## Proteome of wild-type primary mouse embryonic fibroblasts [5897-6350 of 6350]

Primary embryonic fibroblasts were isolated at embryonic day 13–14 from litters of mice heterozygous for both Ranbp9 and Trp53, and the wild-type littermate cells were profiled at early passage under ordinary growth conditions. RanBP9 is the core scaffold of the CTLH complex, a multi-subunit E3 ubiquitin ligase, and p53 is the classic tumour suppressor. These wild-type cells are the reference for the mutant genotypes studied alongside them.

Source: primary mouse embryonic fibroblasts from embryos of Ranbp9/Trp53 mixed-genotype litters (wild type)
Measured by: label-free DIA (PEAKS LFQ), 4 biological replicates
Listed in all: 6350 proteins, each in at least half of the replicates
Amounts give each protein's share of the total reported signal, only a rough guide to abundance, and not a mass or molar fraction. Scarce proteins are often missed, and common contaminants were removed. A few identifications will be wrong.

rank,gene,description,share (ppm)
5897,Bloc1s3,Biogenesis of lysosome-related organelles complex 1 subunit 3,10
5898,Entpd5,Ectonucleoside triphosphate diphosphohydrolase 5,10
5899,Stard5,StAR-related lipid transfer protein 5,10
5900,Wasf1,Actin-binding protein WASF1,10
5901,Gins1,DNA replication complex GINS protein PSF1,9.9
5902,Rab39b,Ras-related protein Rab-39B,9.9
5903,Siae,Sialate O-acetylesterase,9.9
5904,Tnfaip1,BTB/POZ domain-containing adapter for CUL3-mediated RhoA degradation protein 2,9.9
5905,Fahd2a,"Oxaloacetate tautomerase Fahd2a, mitochondrial",9.9
5906,Mrgbp,MRG/MORF4L-binding protein,9.9
5907,Sde2,Splicing regulator SDE2,9.9
5908,Ubtd1,Ubiquitin domain-containing protein 1,9.9
5909,Rapgef1,CRK SH3-binding GNRP,9.9
5910,Prkd2,Serine/threonine-protein kinase D2,9.9
5911,Arsk,Arylsulfatase K,9.9
5912,Eml3,Echinoderm microtubule-associated protein-like 3,9.8
5913,Atl1,Atlastin-1,9.8
5914,Arl5c,ADP-ribosylation factor-like protein 5C,9.8
5915,Cdr2,Cerebellar degeneration-related protein 2,9.8
5916,Aasdhppt,L-aminoadipate-semialdehyde dehydrogenase-phosphopantetheinyl transferase,9.8
5917,Yeats4,YEATS domain-containing protein 4,9.8
5918,Gpatch4,G patch domain-containing protein 4,9.8
5919,Gpat3,Glycerol-3-phosphate acyltransferase 3,9.8
5920,Ikbkb,Inhibitor of nuclear factor kappa-B kinase subunit beta,9.8
5921,Brwd1,Bromodomain and WD repeat-containing protein 1,9.7
5922,Gins4,DNA replication complex GINS protein SLD5,9.7
5923,Fbxo3,F-box only protein 3,9.7
5924,Tjp3,Tight junction protein ZO-3,9.7
5925,Epha3,Ephrin type-A receptor 3,9.7
5926,Rnaseh1,Ribonuclease H1,9.7
5927,Abhd17b,Alpha/beta hydrolase domain-containing protein 17B,9.7
5928,Tbpl2,TATA box-binding protein-like 2,9.7
5929,Psrc1,Proline/serine-rich coiled-coil protein 1,9.6
5930,Cux2,Homeobox protein cut-like 2,9.6
5931,Cnot6l,CCR4-NOT transcription complex subunit 6-like,9.6
5932,Pde4b,Phosphodiesterase,9.6
5933,Dennd2a,DENN domain-containing protein 2A,9.6
5934,S1pr2,Sphingosine 1-phosphate receptor 2,9.6
5935,Zfp36l1,mRNA decay activator protein ZFP36L1,9.6
5936,Fam78b,Protein FAM78B,9.6
5937,Smarcal1,SWI/SNF-related matrix-associated actin-dependent regulator of chromatin subfamily A-like protein 1,9.6
5938,Kdm5a,Lysine-specific demethylase 5A,9.6
5939,Bag4,BAG family molecular chaperone regulator 4,9.6
5940,Gtf2h4,General transcription factor IIH subunit 4,9.6
5941,Krit1,Krev interaction trapped protein 1,9.5
5942,Rrp36,Ribosomal RNA processing protein 36 homolog,9.5
5943,Ddx55,ATP-dependent RNA helicase DDX55,9.5
5944,Daam1,Disheveled-associated activator of morphogenesis 1,9.5
5945,Smad5,Mothers against decapentaplegic homolog 5,9.5
5946,Tmem68,DGAT1/2-independent enzyme synthesizing storage lipids,9.5
5947,Cetn3,Centrin-3,9.5
5948,Myo10,Unconventional myosin-X,9.4
5949,Trpc2,Short transient receptor potential channel 2,9.4
5950,Ube2fb,NEDD8-conjugating enzyme UBE2F-B,9.4
5951,Tsen15,tRNA-splicing endonuclease subunit Sen15,9.4
5952,Nusap1,Nucleolar and spindle-associated protein 1,9.4
5953,Ankrd50,Ankyrin repeat domain 50,9.4
5954,Vma12,Vacuolar ATPase assembly protein VMA12,9.4
5955,Igsf10,Immunoglobulin superfamily member 10,9.4
5956,Scaf1,"Splicing factor, arginine/serine-rich 19",9.4
5957,Vezt,Vezatin,9.3
5958,Ugt1a6b,UDP-glucuronosyltransferase,9.3
5959,Mafg,Transcription factor MafG,9.2
5960,Atp9a,Probable phospholipid-transporting ATPase IIA,9.2
5961,Q80X32,UPF0461 protein C5orf24 homolog,9.2
5962,Akr1c18,Aldo-keto reductase family 1 member C18,9.2
5963,Mpp7,MAGUK p55 subfamily member 7,9.2
5964,Agfg2,Arf-GAP domain and FG repeat-containing protein 2,9.2
5965,Pdk1,"[Pyruvate dehydrogenase (acetyl-transferring)] kinase isozyme 1, mitochondrial",9.2
5966,Mif4gd,MIF4G domain-containing protein,9.2
5967,Lipt1,"Lipoyl amidotransferase LIPT1, mitochondrial",9.2
5968,Ccdc90b,"Coiled-coil domain-containing protein 90B, mitochondrial",9.1
5969,Xylt2,Xylosyltransferase 2,9.1
5970,Rmdn2,Regulator of microtubule dynamics protein 2,9.1
5971,Phldb3,"Pleckstrin homology like domain, family B, member 3",9.1
5972,Caskin2,Caskin-2,9.1
5973,Faim,Fas apoptotic inhibitory molecule 1,9.1
5974,Ablim1,Actin-binding LIM protein 1,9.1
5975,Elmod2,ELMO domain-containing protein 2,9.1
5976,Cnrip1,CB1 cannabinoid receptor-interacting protein 1,9
5977,Pabpc2,Polyadenylate-binding protein,9
5978,Rex1bd,Required for excision 1-B domain-containing protein,9
5979,Dars2,"Aspartate--tRNA ligase, mitochondrial",9
5980,Tbl1xr1,F-box-like/WD repeat-containing protein TBL1XR1,9
5981,BC048507,Dynein light chain,9
5982,Zkscan7,Zinc finger with KRAB and SCAN domains 7,9
5983,Npr1,Atrial natriuretic peptide receptor 1,9
5984,Fdx2,"Ferredoxin-2, mitochondrial",9
5985,Hemk2,Methyltransferase HEMK2,8.9
5986,Afg1l,AFG1-like ATPase,8.9
5987,Ehbp1,EH domain-binding protein 1,8.9
5988,Fv1,Friend virus susceptibility protein 1,8.9
5989,Limd1,LIM domain-containing protein 1,8.9
5990,Pcf11,Pre-mRNA cleavage complex 2 protein Pcf11,8.9
5991,Znf771,Zinc finger protein 771,8.9
5992,Cd82,CD82 antigen,8.8
5993,Med12,Mediator of RNA polymerase II transcription subunit 12,8.8
5994,Gamt,Guanidinoacetate N-methyltransferase,8.8
5995,Kifc5b,Kinesin-like protein,8.8
5996,Asf1a,Histone chaperone ASF1A,8.8
5997,Avl9,Late secretory pathway protein AVL9 homolog,8.7
5998,Dyrk1b,Dual specificity tyrosine-phosphorylation-regulated kinase 1B,8.7
5999,Stbd1,Starch-binding domain-containing protein 1,8.7
6000,Abcc5,ATP-binding cassette sub-family C member 5,8.7
6001,Tasor2,Protein TASOR 2,8.6
6002,Ppp1r13b,Apoptosis-stimulating of p53 protein 1,8.6
6003,Mettl6,tRNA N(3)-cytidine methyltransferase METTL6,8.6
6004,Mpp2,MAGUK p55 subfamily member 2,8.6
6005,Rpusd3,Mitochondrial mRNA pseudouridine synthase Rpusd3,8.6
6006,Myo1h,Unconventional myosin-Ih,8.6
6007,Dgat1,Diacylglycerol O-acyltransferase 1,8.6
6008,Mphosph8,M-phase phosphoprotein 8,8.6
6009,Haus2,HAUS augmin-like complex subunit 2,8.6
6010,Znf787,Zinc finger protein 787,8.6
6011,Lmcd1,LIM and cysteine-rich domains protein 1,8.5
6012,Stk17b,Serine/threonine-protein kinase 17B,8.5
6013,Q80WR5,UPF0688 protein C1orf174 homolog,8.5
6014,Ankrd27,Ankyrin repeat domain-containing protein 27,8.5
6015,Sirt5,"NAD-dependent protein deacylase sirtuin-5, mitochondrial",8.4
6016,Plce1,"1-phosphatidylinositol 4,5-bisphosphate phosphodiesterase epsilon-1",8.4
6017,Homer1,Homer protein homolog 1,8.4
6018,Mbnl3,Muscleblind-like protein 3,8.4
6019,Mthfsd,Methenyltetrahydrofolate synthase domain-containing protein,8.4
6020,Polr3h,DNA-directed RNA polymerase III subunit RPC8,8.3
6021,Ggta1,"N-acetyllactosaminide alpha-1,3-galactosyltransferase",8.3
6022,Slc38a9,Neutral amino acid transporter 9,8.3
6023,Dapp1,Dual adapter for phosphotyrosine and 3-phosphotyrosine and 3-phosphoinositide,8.3
6024,Abat,"4-aminobutyrate aminotransferase, mitochondrial",8.3
6025,Igfbp4,Insulin-like growth factor-binding protein 4,8.3
6026,Fap,Prolyl endopeptidase FAP,8.3
6027,Dgke,Diacylglycerol kinase epsilon,8.3
6028,Vill,Villin-like protein,8.3
6029,Arl10,ADP-ribosylation factor-like protein 10,8.3
6030,Armt1,Damage-control phosphatase ARMT1,8.2
6031,Tox,Thymocyte selection-associated high mobility group box protein TOX,8.2
6032,Tlk2,Serine/threonine-protein kinase tousled-like 2,8.2
6033,Ercc4,DNA repair endonuclease XPF,8.2
6034,Ociad2,OCIA domain-containing protein 2,8.1
6035,Parp2,Poly [ADP-ribose] polymerase 2,8.1
6036,Sphk1,Sphingosine kinase 1,8.1
6037,Spry4,Protein sprouty homolog 4,8.1
6038,Rlim,E3 ubiquitin-protein ligase RLIM,8.1
6039,Nudt16,U8 snoRNA-decapping enzyme,8.1
6040,Pus7l,Pseudouridylate synthase PUS7L,8.1
6041,Vti1a,Vesicle transport through interaction with t-SNAREs homolog 1A,8.1
6042,rp9,Retinitis pigmentosa 9 protein homolog,8.1
6043,Grem2,Gremlin-2,8.1
6044,Ctdspl2,CTD small phosphatase-like protein 2,8
6045,Traf7,E3 ubiquitin-protein ligase TRAF7,8
6046,Xaf1,XIAP-associated factor 1,8
6047,Abl1,Tyrosine-protein kinase ABL1,8
6048,Tbc1d13,TBC1 domain family member 13,8
6049,Pip5k1c,Phosphatidylinositol 4-phosphate 5-kinase type-1 gamma,8
6050,Scin,Scinderin,8
6051,Sod3,Extracellular superoxide dismutase [Cu-Zn],8
6052,Dmrtc2,Doublesex- and mab-3-related transcription factor C2,8
6053,Rab9b,Ras-related protein Rab-9B,8
6054,Q9D7E4,UPF0449 protein C19orf25 homolog,7.9
6055,Aktip,AKT-interacting protein,7.9
6056,Furin,Furin,7.9
6057,Armcx4,"Armadillo repeat containing, X-linked 4",7.9
6058,Unc119,Protein unc-119 homolog A,7.9
6059,Nepro,Nucleolus and neural progenitor protein,7.9
6060,Bloc1s6,Biogenesis of lysosome-related organelles complex 1 subunit 6,7.8
6061,Mtg1,Mitochondrial ribosome-associated GTPase 1,7.8
6062,Calcoco1,Calcium-binding and coiled-coil domain-containing protein 1,7.8
6063,Akr1b7,Aldo-keto reductase family 1 member B7,7.8
6064,Caap1,Caspase activity and apoptosis inhibitor 1,7.8
6065,Plat,Tissue-type plasminogen activator,7.8
6066,Ninl,Ninein-like protein,7.8
6067,Cdyl,Chromodomain Y-like protein,7.8
6068,Tbc1d9,TBC1 domain family member 9,7.8
6069,Slc20a2,Sodium-dependent phosphate transporter 2,7.8
6070,Terf2,Telomeric repeat-binding factor 2,7.8
6071,Tcf12,Transcription factor 12,7.8
6072,Tpgs1,Tubulin polyglutamylase complex subunit 1,7.7
6073,Tead3,Transcriptional enhancer factor TEF-5,7.7
6074,Uaca,Uveal autoantigen with coiled-coil domains and ankyrin repeats,7.7
6075,Fbxo7,F-box only protein 7,7.7
6076,Ammecr1l,AMMECR1-like protein,7.7
6077,Q3TTL0,Uncharacterized protein C3orf38 homolog,7.6
6078,Gbp1,Guanylate-binding protein 1,7.6
6079,Tdp2,Tyrosyl-DNA phosphodiesterase 2,7.6
6080,Eif2ak4,eIF-2-alpha kinase GCN2,7.6
6081,Abhd16b,ABHD16B,7.6
6082,Gtpbp6,Putative GTP-binding protein 6,7.6
6083,Hs6st3,Heparan-sulfate 6-O-sulfotransferase 3,7.5
6084,Vhl,von Hippel-Lindau disease tumor suppressor,7.5
6085,Crb2,Protein crumbs homolog 2,7.5
6086,Ankrd44,Serine/threonine-protein phosphatase 6 regulatory ankyrin repeat subunit B,7.5
6087,Or52a24,Olfactory receptor,7.5
6088,Haus8,HAUS augmin-like complex subunit 8,7.4
6089,Decr2,"Peroxisomal 2,4-dienoyl-CoA reductase [(3E)-enoyl-CoA-producing]",7.4
6090,Mapkap1,Target of rapamycin complex 2 subunit MAPKAP1,7.4
6091,Trim44,Tripartite motif-containing protein 44,7.4
6092,Trafd1,TRAF-type zinc finger domain-containing protein 1,7.4
6093,Gli3,Transcriptional activator GLI3,7.4
6094,Rimoc1,RAB7A-interacting MON1-CCZ1 complex subunit 1,7.4
6095,Wnt8a,Protein Wnt-8a,7.4
6096,Mast4,Microtubule-associated serine/threonine-protein kinase 4,7.3
6097,Zfyve27,Protrudin,7.3
6098,Ift20,Intraflagellar transport protein 20 homolog,7.3
6099,Plekhf2,Pleckstrin homology domain-containing family F member 2,7.3
6100,Znf639,Zinc finger protein 639,7.3
6101,Senp1,Sentrin-specific protease 1,7.3
6102,Klf13,Krueppel-like factor 13,7.2
6103,Arl14ep,ARL14 effector protein,7.2
6104,Ankrd6,Ankyrin repeat domain-containing protein 6,7.2
6105,Dapk2,Death-associated protein kinase 2,7.2
6106,Dcp2,m7GpppN-mRNA hydrolase,7.1
6107,Osbpl7,Oxysterol-binding protein,7.1
6108,Mterf3,"Transcription termination factor 3, mitochondrial",7.1
6109,Zmym4,Zinc finger MYM-type protein 4,7.1
6110,Kifc3,Kinesin-like protein KIFC3,7.1
6111,Fanci,Fanconi anemia group I protein homolog,7.1
6112,Rad9a,Cell cycle checkpoint control protein RAD9A,7
6113,Ngef,Ephexin-1,7
6114,Pja1,E3 ubiquitin-protein ligase Praja-1,7
6115,Tor4a,Torsin-4A,7
6116,Bok,Bcl-2-related ovarian killer protein,7
6117,Mef2d,Myocyte-specific enhancer factor 2D,6.9
6118,Nkrf,NF-kappa-B-repressing factor,6.9
6119,Gsdme,Gasdermin-E,6.9
6120,Cnst,Consortin,6.9
6121,Abcc10,ATP-binding cassette sub-family C member 10,6.9
6122,Fam171a2,Protein FAM171A2,6.9
6123,Mapk10,Mitogen-activated protein kinase 10,6.7
6124,Rpusd4,"Pseudouridylate synthase RPUSD4, mitochondrial",6.7
6125,Aifm2,Ferroptosis suppressor protein 1,6.7
6126,Epha8,Ephrin type-A receptor 8,6.7
6127,Steap1,STEAP1 protein,6.7
6128,Vangl1,Vang-like protein 1,6.6
6129,Mei1,Meiosis inhibitor protein 1,6.6
6130,Chd2,Chromodomain-helicase-DNA-binding protein 2,6.6
6131,Rxylt1,Ribitol-5-phosphate xylosyltransferase 1,6.6
6132,Abca12,Glucosylceramide transporter ABCA12,6.6
6133,Tp53,Cellular tumor antigen p53,6.6
6134,Sdr39u1,Epimerase family protein SDR39U1,6.6
6135,Ift27,Intraflagellar transport protein 27 homolog,6.5
6136,Aptx,Aprataxin,6.5
6137,Trim2,Tripartite motif-containing protein 2,6.5
6138,Abcg3,ATP-binding cassette sub-family G member 3,6.4
6139,Mospd1,Motile sperm domain-containing protein 1,6.4
6140,Gpt,Alanine aminotransferase 1,6.4
6141,Dhx34,Probable ATP-dependent RNA helicase DHX34,6.4
6142,Snx32,Sorting nexin-32,6.3
6143,Letmd1,LETM1 domain-containing protein 1,6.3
6144,Adat3,Probable inactive tRNA-specific adenosine deaminase-like protein 3,6.3
6145,Dcx,Neuronal migration protein doublecortin,6.3
6146,Slit1,Slit homolog 1 protein,6.3
6147,Ezh1,Histone-lysine N-methyltransferase EZH1,6.2
6148,Psmb10,Proteasome subunit beta type-10,6.2
6149,Pop7,Ribonuclease P protein subunit p20,6.2
6150,Ces2h,Carboxylic ester hydrolase,6.2
6151,Hmg20b,SWI/SNF-related matrix-associated actin-dependent regulator of chromatin subfamily E member 1-related,6.2
6152,Chst2,Carbohydrate sulfotransferase 2,6.2
6153,Sirpa,Tyrosine-protein phosphatase non-receptor type substrate 1,6.1
6154,Dnmt3a,DNA (cytosine-5)-methyltransferase 3A,6.1
6155,Mtmr1,Phosphatidylinositol-3-phosphate phosphatase MTMR1,6.1
6156,Dock6,Dedicator of cytokinesis protein 6,6.1
6157,Atp2c2,Calcium-transporting ATPase type 2C member 2,6.1
6158,Rnf113a1,Ring finger protein 113A1,6.1
6159,Nfat5,Nuclear factor of activated T-cells 5,6.1
6160,Bcl7a,B-cell CLL/lymphoma 7 protein family member A,6.1
6161,Matk,Megakaryocyte-associated tyrosine-protein kinase,6.1
6162,Rabgap1l,Rab GTPase-activating protein 1-like,6.1
6163,Smim26,"Gene model 561, (NCBI)",6.1
6164,Synrg,Synergin gamma,6.1
6165,Igtp,Immunity-related GTPase family M protein 3,6.1
6166,Pank1,Pantothenate kinase 1,6
6167,Tysnd1,Peroxisomal leader peptide-processing protease,6
6168,Arl6ip4,ADP-ribosylation factor-like protein 6-interacting protein 4,6
6169,Dsn1,Kinetochore-associated protein DSN1 homolog,6
6170,Slc4a8,Electroneutral sodium bicarbonate exchanger 1,5.9
6171,Yy2,Transcription factor YY2,5.9
6172,Kif3b,Kinesin-like protein KIF3B,5.9
6173,Ptpre,Receptor-type tyrosine-protein phosphatase epsilon,5.9
6174,Igfbp2,Insulin-like growth factor-binding protein 2,5.8
6175,Trim35,E3 ubiquitin-protein ligase TRIM35,5.8
6176,Pias1,E3 SUMO-protein ligase PIAS1,5.8
6177,Arhgef28,Rho guanine nucleotide exchange factor 28,5.7
6178,2310061I04Rik,RIKEN cDNA 2310061I04 gene,5.7
6179,Rnf170,E3 ubiquitin-protein ligase RNF170,5.7
6180,Tsc1,Hamartin,5.7
6181,Coro1a,Coronin-1A,5.7
6182,Ldb2,LIM domain-binding protein 2,5.6
6183,Nkapl,NKAP-like protein,5.6
6184,Mettl25,Probable methyltransferase-like protein 25,5.6
6185,H2-Ea,"H-2 class II histocompatibility antigen, E-D alpha chain",5.5
6186,Banp,Protein BANP,5.5
6187,Angptl1,Angiopoietin-related protein 1,5.5
6188,Micu3,"Calcium uptake protein 3, mitochondrial",5.5
6189,St7,Suppressor of tumorigenicity 7 protein,5.4
6190,Zfx,Zinc finger X-chromosomal protein,5.4
6191,Epg5,Ectopic P granules protein 5 homolog,5.4
6192,Vgll3,Transcription cofactor vestigial-like protein 3,5.4
6193,Gap43,Neuromodulin,5.4
6194,Tent4a,Terminal nucleotidyltransferase 4A,5.4
6195,Ints6l,Integrator complex subunit 6-like,5.4
6196,Klhdc2,Kelch domain-containing protein 2,5.4
6197,Abcb9,ABC-type oligopeptide transporter ABCB9,5.3
6198,Yy1,Transcriptional repressor protein YY1,5.3
6199,Agap1,"Arf-GAP with GTPase, ANK repeat and PH domain-containing protein 1",5.3
6200,Kank1,KN motif and ankyrin repeat domains 1,5.3
6201,Mocs1,Molybdenum cofactor biosynthesis protein 1,5.3
6202,Prss27,Serine protease 27,5.3
6203,Reps2,RalBP1-associated Eps domain-containing protein 2,5.3
6204,Myo19,Unconventional myosin-XIX,5.2
6205,Ago1,Protein argonaute-1,5.2
6206,Cdk16,Cyclin-dependent kinase 16,5.2
6207,Peg3,Paternally-expressed gene 3 protein,5.2
6208,Tep1,Telomerase protein component 1,5.1
6209,R3hcc1,R3H and coiled-coil domain-containing protein 1,5.1
6210,Phf8,Histone lysine demethylase PHF8,5.1
6211,Bloc1s5,Biogenesis of lysosome-related organelles complex 1 subunit 5,5.1
6212,Abcb11,Bile salt export pump,5
6213,Rbmx2,"RNA-binding motif protein, X-linked 2",5
6214,Vezf1,Vascular endothelial zinc finger 1,5
6215,Slc2a4,"Solute carrier family 2, facilitated glucose transporter member 4",5
6216,Ccm2,Cerebral cavernous malformations protein 2 homolog,5
6217,Oxsm,"3-oxoacyl-[acyl-carrier-protein] synthase, mitochondrial",5
6218,Ifit1bl1,Interferon induced protein with tetratricpeptide repeats 1B like 1,5
6219,Actr6,Actin-related protein 6,4.9
6220,Crtc3,CREB-regulated transcription coactivator 3,4.9
6221,Dtd1,D-aminoacyl-tRNA deacylase 1,4.9
6222,Tti1,TELO2-interacting protein 1 homolog,4.9
6223,Tprn,Taperin,4.8
6224,Klc4,Kinesin light chain 4,4.8
6225,Smim12,Small integral membrane protein 12,4.8
6226,Cds1,Phosphatidate cytidylyltransferase 1,4.7
6227,Thap11,THAP domain-containing protein 11,4.7
6228,Kmt2d,Histone-lysine N-methyltransferase 2D,4.7
6229,Or4b13,Olfactory receptor 4B13,4.7
6230,Gbp4,Guanylate-binding protein 4,4.7
6231,Mid1ip1,Mid1-interacting protein 1,4.7
6232,Naa38,"N-alpha-acetyltransferase 38, NatC auxiliary subunit",4.6
6233,Kif3c,Kinesin-like protein KIF3C,4.6
6234,Kdm5b,Lysine-specific demethylase 5B,4.6
6235,Serpinb9c,"Serine (or cysteine) peptidase inhibitor, clade B, member 9c",4.6
6236,Borcs6,BLOC-1-related complex subunit 6,4.6
6237,Pcdhgc4,Protocadherin gamma C4,4.5
6238,Nr2f1,COUP transcription factor 1,4.5
6239,Pja2,E3 ubiquitin-protein ligase Praja-2,4.5
6240,Kalrn,Kalirin,4.5
6241,Moap1,Modulator of apoptosis 1,4.5
6242,Usp28,Ubiquitin carboxyl-terminal hydrolase 28,4.4
6243,Fam3d,Protein FAM3D,4.4
6244,Btrc,F-box/WD repeat-containing protein 1A,4.4
6245,Palm3,Paralemmin-3,4.4
6246,Fbxo21,F-box only protein 21,4.4
6247,Zfp804b,Zinc finger protein 804B,4.4
6248,Znf804a,Zinc finger protein 804A,4.4
6249,Taok2,Serine/threonine-protein kinase TAO2,4.3
6250,Tgfbrap1,Transforming growth factor-beta receptor-associated protein 1,4.3
6251,Rad18,E3 ubiquitin-protein ligase RAD18,4.3
6252,Gstt3,Glutathione S-transferase theta-3,4.3
6253,Chrm1,Muscarinic acetylcholine receptor M1,4.3
6254,F2rl1,Proteinase-activated receptor 2,4.3
6255,Rab27a,Ras-related protein Rab-27A,4.2
6256,Rft1,Man(5)GlcNAc(2)-PP-dolichol translocation protein RFT1,4.2
6257,Pbp2,Phosphatidylethanolamine-binding protein 2,4.2
6258,Nipsnap3a,Nipsnap homolog 3A,4.2
6259,Prkg2,cGMP-dependent protein kinase 2,4.2
6260,Setx,Probable helicase senataxin,4.1
6261,Ankmy2,Ankyrin repeat and MYND domain-containing protein 2,4.1
6262,Blk,Tyrosine-protein kinase Blk,4.1
6263,Celsr3,Cadherin EGF LAG seven-pass G-type receptor 3,4
6264,Faiml,Fas apoptotic inhibitory molecule 1,4
6265,Nscme3l,Mage-g2,4
6266,Arhgap42,Rho GTPase-activating protein 42,3.9
6267,Slc4a3,Anion exchange protein 3,3.9
6268,Clca2,Calcium-activated chloride channel regulator 2,3.9
6269,Arhgap18,Rho GTPase-activating protein 18,3.9
6270,Cdk18,Cyclin-dependent kinase 18,3.9
6271,Jag2,Protein jagged-2,3.9
6272,Cdkn2b,Cyclin-dependent kinase 4 inhibitor B,3.8
6273,Zcchc3,Zinc finger CCHC domain-containing protein 3,3.8
6274,Slc9a6,Sodium/hydrogen exchanger 6,3.8
6275,Ddr1,Epithelial discoidin domain-containing receptor 1,3.8
6276,Or12e1,Olfactory receptor,3.8
6277,Anapc10,Anaphase-promoting complex subunit 10,3.8
6278,Fzd1,Frizzled-1,3.8
6279,Morc2b,ATPase MORC2B,3.8
6280,Ttc38,Tetratricopeptide repeat protein 38,3.7
6281,Tll2,Tolloid-like protein 2,3.7
6282,Edrf1,Erythroid differentiation-related factor 1,3.7
6283,Insrr,Insulin receptor-related protein,3.7
6284,Mto1,"5-taurinomethyluridine-[tRNA] synthase subunit MTO1, mitochondrial",3.6
6285,Mef2c,Myocyte-specific enhancer factor 2C,3.6
6286,Tox2,TOX high mobility group box family member 2,3.6
6287,Pik3r1,Phosphatidylinositol 3-kinase regulatory subunit alpha,3.6
6288,Miip,Migration and invasion-inhibitory protein,3.5
6289,Mindy2,Ubiquitin carboxyl-terminal hydrolase MINDY-2,3.5
6290,Dvl3,Segment polarity protein dishevelled homolog DVL-3,3.5
6291,Tgfbr1,TGF-beta receptor type-1,3.5
6292,Ap4b1,AP-4 complex subunit beta-1,3.5
6293,Daam2,Disheveled-associated activator of morphogenesis 2,3.5
6294,Rnf149,E3 ubiquitin-protein ligase RNF149,3.4
6295,Cnnm3,Metal transporter CNNM3,3.4
6296,Clic6,Chloride intracellular channel protein 6,3.4
6297,Clic5,Chloride intracellular channel protein 5,3.4
6298,Cntln,Centlein,3.3
6299,Uba7,Ubiquitin-like modifier-activating enzyme 7,3.3
6300,Catsperz,Cation channel sperm-associated auxiliary subunit zeta,3.2
6301,Ten1,CST complex subunit TEN1,3.2
6302,Fam234b,Protein FAM234B,3.2
6303,Msi1,RNA-binding protein Musashi homolog 1,3.2
6304,Frmd4b,FERM domain-containing protein 4B,3.2
6305,Exoc6,Exocyst complex component 6,3.1
6306,Tlk1,Serine/threonine-protein kinase tousled-like 1,3.1
6307,Fgfr3,Fibroblast growth factor receptor 3,3.1
6308,Mcc,Mutated in colorectal cancers,3.1
6309,Ppip5k1,Inositol hexakisphosphate and diphosphoinositol-pentakisphosphate kinase 1,3
6310,Znf319,Zinc finger protein 319,2.9
6311,Tbx2,T-box transcription factor TBX2,2.9
6312,Cyth4,Cytohesin-4,2.9
6313,Odf2,Outer dense fiber protein 2,2.9
6314,Epn3,Epsin-3,2.8
6315,Trmt44,Probable tRNA (uracil-O(2)-)-methyltransferase,2.8
6316,Pgap1,GPI inositol-deacylase,2.8
6317,St7l,Suppressor of tumorigenicity 7 protein-like,2.8
6318,Ptprt,Receptor-type tyrosine-protein phosphatase T,2.7
6319,Wnt5b,Protein Wnt-5b,2.7
6320,Arhgap44,Rho GTPase-activating protein 44,2.7
6321,Aard,Alanine- and arginine-rich domain-containing protein,2.7
6322,Rpap2,Putative RNA polymerase II subunit B1 CTD phosphatase Rpap2,2.6
6323,Tubgcp5,Gamma-tubulin complex component 5,2.5
6324,Dennd4a,DENN domain containing 4A,2.5
6325,Wnt7a,Protein Wnt-7a,2.4
6326,Actl10,Actin-like protein 10,2.4
6327,Unc79,Protein unc-79 homolog,2.4
6328,Paox,Peroxisomal N(1)-acetyl-spermine/spermidine oxidase,2.3
6329,Yeats2,YEATS domain-containing protein 2,2.2
6330,Cdca8,Borealin,2.2
6331,Gucy2c,Guanylyl cyclase C,2.2
6332,Exd2,Exonuclease 3'-5' domain-containing protein 2,2.2
6333,Atg13,Autophagy-related protein 13,2.1
6334,Cpne5,Copine-5,2.1
6335,Cpne9,Copine-9,2.1
6336,Bap1,Ubiquitin carboxyl-terminal hydrolase BAP1,1.8
6337,Znf516,Zinc finger protein 516,1.8
6338,Magel2,MAGE-like protein 2,1.7
6339,Syt16,Synaptotagmin-16,1.6
6340,Rad21l1,Double-strand-break repair protein rad21-like protein 1,1.5
6341,Kif13a,Kinesin-like protein KIF13A,1.5
6342,Gga3,ADP-ribosylation factor-binding protein GGA3,1.5
6343,Dcn,Decorin,1.4
6344,Recql4,ATP-dependent DNA helicase Q4,1.4
6345,Map3k4,Mitogen-activated protein kinase kinase kinase 4,1.4
6346,Q5XFZ0,UPF0711 protein C18orf21 homolog,1.2
6347,Kat6a,Histone acetyltransferase KAT6A,1.2
6348,Kat8,Histone acetyltransferase KAT8,1.2
6349,Kat6b,Histone acetyltransferase KAT6B,1.2
6350,Arhgef10l,Rho guanine nucleotide exchange factor 10-like protein,0.76